VIPP2-TurboID proximity labeling in Chlamydomonas reinhardtii under ambient conditions without added biotin

VIPP2 is a paralog of the chloroplast membrane-remodeling protein VIPP1 and is induced by conditions that stress chloroplast membranes. A VIPP2-TurboID fusion was expressed in Chlamydomonas UVM4 cells and allowed to biotinylate neighbouring proteins using endogenous biotin. Streptavidin-purified proteins were compared with pull-downs from chloroplast mCherry-TurboID control lines.

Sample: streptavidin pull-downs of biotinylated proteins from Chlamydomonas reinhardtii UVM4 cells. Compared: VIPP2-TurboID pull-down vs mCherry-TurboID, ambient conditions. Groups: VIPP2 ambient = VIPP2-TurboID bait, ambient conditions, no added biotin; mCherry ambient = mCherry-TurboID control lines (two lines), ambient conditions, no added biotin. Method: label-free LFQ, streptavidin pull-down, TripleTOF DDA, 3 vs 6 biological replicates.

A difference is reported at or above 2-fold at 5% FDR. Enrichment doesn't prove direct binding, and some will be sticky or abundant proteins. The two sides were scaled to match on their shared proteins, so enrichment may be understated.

Of 208 proteins tested, 2 were enriched.

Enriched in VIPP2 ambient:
Symbol	Name	Fold	Same direction in	q
CHLRE_07g325736v5	Plastid lipid-associated protein/fibrillin conserved domain-containing protein	3.1-fold	3/3	0.008
CHLRE_06g269050v5	NAD(P)-binding domain-containing protein	3.1-fold	3/3	0.01

Only two proteins pass the enrichment threshold here: a fibrillin-domain plastid lipid-associated protein and an NAD(P)-binding domain protein, both also enriched with VIPP1 as bait, in line with VIPP1 and VIPP2 sharing assemblies.